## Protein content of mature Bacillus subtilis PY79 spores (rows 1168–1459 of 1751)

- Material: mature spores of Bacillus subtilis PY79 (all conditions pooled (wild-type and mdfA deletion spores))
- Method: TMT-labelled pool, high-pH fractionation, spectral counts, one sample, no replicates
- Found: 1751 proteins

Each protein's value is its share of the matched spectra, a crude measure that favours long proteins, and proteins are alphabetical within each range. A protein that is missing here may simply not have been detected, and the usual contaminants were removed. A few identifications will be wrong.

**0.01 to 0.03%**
Dehydrogenase (A0A0D1JE59); Protease (A0A0H3V8V2); S9 family peptidase (A0A8I1WHY9); Iron binding protein from the HesBIscASufA family (A0AAP1DZZ9); Putative 3-methyladenine DNA glycosylase (aag); Adenine deaminase (ade); Serine protease AprX (aprX); L-arabinose isomerase (araA); Acetylglutamate kinase (argB); Arginine biosynthesis bifunctional protein ArgJ (argJ); 3-dehydroquinate dehydratase (aroD); 3-dehydroquinate dehydratase (aroQ); Uncharacterized protein (B4122_0014); 4-hydroxybenzoyl-CoA thioesterase family active site (B4122_0119); YnfE family protein (B4122_0132); D-alanyl-D-alanine carboxypeptidase (B4122_0159); Uncharacterized protein (B4122_0308); TetR/AcrR family transcriptional regulator (B4122_0520); Oxidoreductase (B4122_0551); Haloacid dehalogenase-like hydrolase (B4122_0647); GTP diphosphokinase (B4122_0698); YdhG-like domain-containing protein (B4122_0760); Transcriptional regulator AraC family (B4122_0836); Response regulator aspartate phosphatase (B4122_1525); Guanine deaminase (B4122_1609); Major intracellular serine protease (B4122_1612).
Lipid A export ATP-binding/permease protein MsbA (B4122_1761); Glycosyltransferase family 1 protein (B4122_1832); RsbR positive regulator of sigma-B (B4122_1910); Cytochrome d ubiquinol oxidase subunit II (B4122_1949); L-lysine 2,3-aminomutase (B4122_2022); Uncharacterized protein Bsub YpbR (B4122_2074); Acyl-CoA dehydrogenase (B4122_2305); Glycerophosphoryl diester phosphodiesterase (B4122_2308); RsbR positive regulator of sigma-B (B4122_2372); tRNA-m1A22 methylase (B4122_2414); Multidrug resistance protein (B4122_2633); His repressor (B4122_2851); Probable transcriptional regulatory protein B4122_2881 (B4122_2881); Acetyltransferase GNAT family (B4122_2889); Lipoteichoic acid synthase LtaS Type IIIa (B4122_3109); Cell wall endopeptidase family M23/M37 (B4122_3229); isochorismate synthase (B4122_3308); Pyridoxal phosphate homeostasis protein (B4122_3414); YfhS protein (B4122_3500); beta-N-acetylhexosaminidase (B4122_3920); Tetratricopeptide repeat (TPR) family protein (B4122_3979); HTH-type transcriptional regulator (B4122_4535); Glutamate synthase (NADPH) large chain (B4417_0011); Biotin synthase (bioB); Acyl-CoA synthetase (bioZ); Sigma 54-interacting transcriptional regulator (bkdR).
Heavy metal translocating P-type ATPase (cadA); Laccase (cahh1); CCA-adding enzyme (cca); CBS domain protein (ccpN); Cyclic di-AMP synthase CdaS (cdaS); Spore crust protein CgeA (cgeA); Protein-glutamate methylesterase/protein-glutamine glutaminase (cheB); protein-glutamate O-methyltransferase (cheR); Spore coat protein CotP (cotP); Anti-sigma-G factor (csfB); DUF1775 domain-containing protein (cutI); Signal transduction histidine-protein kinase/phosphatase DegS (degS); Probable D-serine dehydratase (dsdA); rRNA adenine N-6-methyltransferase (ermC'); Acetyl-CoA C-acetyltransferase (fadA); Fructosamine deglycase (frlB); Cell division protein FtsX (ftsX); Aspartyl/glutamyl-tRNA(Asn/Gln) amidotransferase subunit C (gatC); Spore germination protein GerBA (gerBA); Spore germination protein GerAC (gerBC); Glucose-1-phosphate adenylyltransferase subunit GlgD (glgD); Glutamate biosynthesis transcriptional regulator GltC (gltC); Heme chaperone HemW (hemW); Coproporphyrinogen III oxidase (hemZ); DEAD/DEAH box helicase (hepA); Imidazole glycerol phosphate synthase subunit HisH (hisH).
Antibiotic biosynthesis monooxygenase domain-containing protein (hmoA); Heat-inducible transcription repressor HrcA (hrcA); Transcriptional regulator HtpK (htpK); Isopentenyl-diphosphate delta-isomerase (idi-2); Translation initiation factor IF-1 (infA); 6-phospho-5-dehydro-2-deoxy-D-gluconate aldolase (iolJ); MBL fold metallo-hydrolase (J5227_00500); Spore coat protein (J5227_01780); PRC-barrel domain-containing protein (J5227_02050); Acetoin utilization AcuB family protein (J5227_03470); Mechanosensitive ion channel (J5227_06065); MBL fold metallo-hydrolase (J5227_06635); Menaquinol:cytochrome c reductase cytochrome c subunit (J5227_08920); D-malate dehydrogenase (decarboxylating) (J5227_09985); SDR family NAD(P)-dependent oxidoreductase (J5227_15640); PTS transporter subunit EIIC (J5227_16255); N-acetylneuraminate synthase family protein (J5227_19985); TIGR01777 family oxidoreductase (J5227_21365); Class I SAM-dependent methyltransferase (J5227_22210); Phosphatidylglycerol--prolipoprotein diacylglyceryl transferase (lgt); PTS lichenan transporter subunit IIB (licB); endopeptidase La (lonB); Demethylmenaquinone methyltransferase (menG); tRNA dimethylallyltransferase (miaA); tRNA uridine 5-carboxymethylaminomethyl modification enzyme MnmG (mnmG); Cyclic pyranopterin monophosphate synthase (moaC).
Peptide methionine sulfoxide reductase MsrB (msrB); Mannitol-1-phosphate 5-dehydrogenase (mtlD); Methionine-glutamine aminotransferase (mtnE); N-acetylglucosamine-6-phosphate deacetylase (nagA); mRNA interferase (ndoA); Organic hydroperoxide resistance transcriptional regulator OhrR (ohrR); Oligopeptide ABC transporter permease OppC (oppC); Aspartate 1-decarboxylase (panD); Polysaccharide deacetylase family sporulation protein PdaB (pdaB); Fur family transcriptional regulator (perR); Ribosomal protein L11 methyltransferase (prmA); Pullulanase (pulA); Phosphoribosylaminoimidazole-succinocarboxamide synthase (purC); N5-carboxyaminoimidazole ribonucleotide mutase (purE); proline dehydrogenase (putM); IclR family transcriptional regulator (pxpR); Surfactin synthetase (Q45676); Epoxyqueuosine reductase (queG); DNA helicase RecQ (recQ); Putative regulatory protein B4122_2752 (remA); Thiol-disulfide oxidoreductase ResA (resA); Probable dual-specificity RNA methyltransferase RlmN (rlmN); Large ribosomal subunit protein bL36 (rpmJ); Ribosomal processing cysteine protease Prp (rppA); RsbR positive regulator of sigma-B (rsbRA); Serine/threonine-protein kinase RsbT (rsbT).
Serine-protein kinase RsbW (rsbW); Phosphoserine phosphatase RsbX (rsbX); Anti-sigma-V factor RsiV (rsiV); Ribosomal RNA small subunit methyltransferase E (rsmE); PTS sucrose-specific enzyme IIBC component (sacP); Oxidoreductase (SC09_Contig17orf00231); Dihydrofolate synthase/folylpolyglutamate synthase (SC09_Contig17orf00329); DNA polymerase III subunit alpha (SC09_Contig17orf00585); Phage PBSX transcriptional regulator (SC09_Contig19orf00619); Uncharacterized N-acetyltransferase SC09_Contig19orf01020 (SC09_Contig19orf01020); Amine oxidase domain-containing protein (SC09_Contig24orf00076); Surfactin synthetase (SC09_Contig25orf00806); Nucleoid-associated protein SC09_Contig28orf00361 (SC09_Contig28orf00361); Metal-dependent protease/peptidase (SC09_contig4orf00049); Fe-S cluster assembly protein SufD (SC09_contig4orf00322); Component of the GerA germination receptor (SC09_contig4orf00378); Segregation and condensation protein B (scpB); L-serine dehydratase (sdaAA); Sporulation killing factor ABC transporter ATP-binding protein SkfE (skfE); Sporulation killing factor biosynthesis/export protein SkfG (skfG); Glucose-1-phosphate cytidylyltransferase (spmH); SpoIVB peptidase (spoIVB); Sporulation-specific transcription regulator SopVIF (spoVIF); DUF2642 domain-containing protein (sprJ); Spore coat dTDP-glycosyltransferase (spsA); Alpha type acid-soluble spore protein SspA (sspA).
Small, acid-soluble spore protein L (sspL); Small, acid-soluble spore protein N (sspN); Sporulation thiol-disulfide oxidoreductase StoA (stoA); 2-oxoglutarate dehydrogenase E1 component (sucA); Hydroxyethylthiazole kinase (thiM); HTH-type transcriptional regulator TnrA (tnrA); Putative tRNA (cytidine(34)-2'-O)-methyltransferase (trmL); Prephenate dehydrogenase (tyrA); WalRK two-component regulatory system regulator WalH (walH); Xylan 1,4-beta-xylosidase (xynB); PIN/TRAM domain-containing protein (yacL); Petrobactin ABC transporter substrate-binding protein YclQ (yclQ); EcsC family protein (ydbA); PH domain-containing protein (ydbT); YdeI family protein (ydeI); MaoC family dehydratase (ydeM); DUF2179 domain-containing protein (yebE); Nucleotidyltransferase-like protein (ygxA); SDR family oxidoreductase (yhdF); Membrane protein (yitT); UPF0738 protein B4122_0697 (yjbL); SDR family oxidoreductase (yjdA); Sporulation protein YkvU (ykvU); PhoH family protein (ylaK); tRNA(Met) cytidine acetate ligase (ylbM); RNA-binding protein (ylmH).
Class I SAM-dependent methyltransferase (yodH); Phosphoesterase (ypbG); TPR-repeat-containing protein (ypiA); Nucleotide phosphohydrolase (ypjD); YpmS family protein (ypmS); MarR family transcriptional regulator (ypoP); Zinc ribbon domain-containing protein (ypzJ); Type VII secretion system immunity protein YqcF (yqcF); GNAT family N-acetyltransferase (yqjY); TIGR00375 family protein (yqxK); Cysteine protease YraA (yraA); YebC/PmpR family DNA-binding transcriptional regulator (yrbC); tRNA 5-hydroxyuridine methyltransferase (yrrM); MBL fold metallo-hydrolase (ytnP); Gamma carbonic anhydrase family protein (ytoA); PepSY domain-containing protein (ytzB); AsnC/Lrp family transcriptional regulator (yugG); RNA binding protein (yunC); DUF86 domain-containing protein (yutE); Two-component system response regulator YvrH (yvrH); Rrf2 family transcriptional regulator (ywnA); Type II toxin-antitoxin system antitoxin YxxD (yxxD); Zinc ABC transporter ATP-binding protein ZnuC (znuC); FUR family transcriptional regulator (zur).

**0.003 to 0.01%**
2-dehydropantoate 2-reductase (A0A0D1L234); ATP-dependent helicase/nuclease subunit A (addA); ATP-dependent helicase/deoxyribonuclease subunit B (addB); Uncharacterized protein (B4122_0028); Abasic site processing protein (B4122_0200); Luciferase-like domain-containing protein (B4122_1061); YbyB (B4122_1138); Activator of the mannose operon (Transcriptional antiterminator) BglG family (B4122_1477); Acyl-CoA hydrolase (B4122_1594); chorismate mutase (B4122_2142); Thiamine diphosphokinase (B4122_2739); N-acetyltransferase domain-containing protein (B4122_3057); Zinc ribbon domain-containing protein (B4122_3059); Oxidoreductase (B4122_3089); KapB lipoprotein required for KinB pathway to sporulation (B4122_3363); Cell division protein YlmG/Ycf19 (Putative) YggT family (B4122_3412); Peptidyl-prolyl cis-trans isomerase (B4122_3475); Fatty acid degradation regulator YsiA TetR family (B4122_3526); Transcriptional regulator HxlR family (B4122_3575); Two-component response regulator YvcP (B4122_4301); ABC transporter ATP-binding protein ywjA (B4122_4823); Betaine-aldehyde dehydrogenase (betB); Multidrug efflux transcriptional regulator BltR (bltR); Multidrug ABC transporter ATP-binding protein BmrC (bmrC); Bacillithiol biosynthesis deacetylase BshB1 (bshB1).
CatDE operon transcriptional regulator CatR (catR); Type I pantothenate kinase (coaA); CsaA (csaA); Secretion stress-responsive two-component system response regulator CssR (cssR); Fatty-acid peroxygenase (cypC); Primosomal protein DnaI (dnaI); DeoR/GlpR family DNA-binding transcription regulator (fruR); Ferric iron uptake transcriptional regulator (fur); Protein GerPD required for proper assembly of spore coat mutations lead to super-dormant spore (gerPD); Heptaprenyl diphosphate synthase component 1 (hepS); Protease HtpX homolog (htpX); Hut operon positive regulatory protein (hutP); L-threonine dehydratase (ilvA); 2-C-methyl-D-erythritol 4-phosphate cytidylyltransferase (ispD); UPF0178 protein J5227_01235 (J5227_01235); RDD family protein (J5227_07085); Reverse transcriptase-like protein (J5227_09220); YbfJ family protein (J5227_14920); Uncharacterized protein (J5227_14940); GDP-mannose 4,6-dehydratase (J5227_15885); YfhO family protein (J5227_21415); 3-isopropylmalate dehydratase small subunit (leuD); Maltose phosphorylase (mdxK); Cystathionine beta-lyase (metC); tRNA (N6-isopentenyl adenosine(37)-C2)-methylthiotransferase MiaB (miaB).
tRNA uridine-5-carboxymethylaminomethyl(34) synthesis GTPase MnmE (mnmE); Transcription attenuation protein MtrB (mtrB); UDP-N-acetylglucosamine 1-carboxyvinyltransferase (murA); Probable nicotinate-nucleotide adenylyltransferase (nadD); ADP-dependent (S)-NAD(P)H-hydrate dehydratase (nnrD); Ribonucleoside-diphosphate reductase (nrdE); Phosphoribosylformylglycinamidine synthase subunit PurQ (purQ); YbbF (Q45579); DNA repair protein RadA (radA); Ribose ABC transporter permease RbsC (rbsC); DNA repair protein RecO (recO); DNA-directed RNA polymerase subunit omega (rpoZ); Prespore-specific transcription regulator RsfA (rsfA); Replication termination protein (SC09_Contig19orf01477); Mannitol-specific phosphotransferase enzyme IIA component (SC09_Contig25orf00741); HTH domain family (SC09_contig4orf01294); RNA polymerase sigma factor SigB (sigB); Transcriptional regulator splA (splA); Stage II sporulation protein spoIIQ (spoIIQ); Acid-soluble spore protein SspD (sspD); Thymidylate kinase (tmk); Protein Veg (veg); Xanthine phosphoribosyltransferase (xpt); YhaI family protein (yhaI); Adenylate cyclase (yjbK).
PH domain-containing protein (yjqA); UPF0358 protein B4122_3473 (ylaN); GDSL-type esterase/lipase family protein (yqeF); DUF1189 domain-containing protein (yqgB); Sigma W pathway protein YsdB (ysdB); DUF1540 domain-containing protein (ytzL); YuxO protein (yuxO); Inner spore coat protein (yuzC); Transporter (ywkB); SWIM zinc finger family protein (ywqB); PucR family transcriptional regulator (yxkF).